## PCDHGA2 (Protocadherin gamma-A2) in Homo sapiens [Q9Y5H1]

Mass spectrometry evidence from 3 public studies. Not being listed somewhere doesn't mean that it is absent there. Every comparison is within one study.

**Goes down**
10 µM TBBPA vs DMSO (8 days), in in vitro differentiated human SGBS adipocytes: 1.7-fold (n=4)

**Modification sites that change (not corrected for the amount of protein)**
T903 phosphorylation (Q9Y5H1): 4 days vs 0 min of differentiation, in human pluripotent stem cells differentiating into cerebral organoids: 2-fold higher (n=4)
T903 phosphorylation (Q9Y5H1): 8 days vs 0 min of differentiation, in human pluripotent stem cells differentiating into cerebral organoids: 2.7-fold higher (n=4)
Y891 phosphorylation (Q9Y5H1): 10% serum (10 min) vs untreated, in human cardiac myocytes (HCM) in culture: 6.5-fold higher (n=4)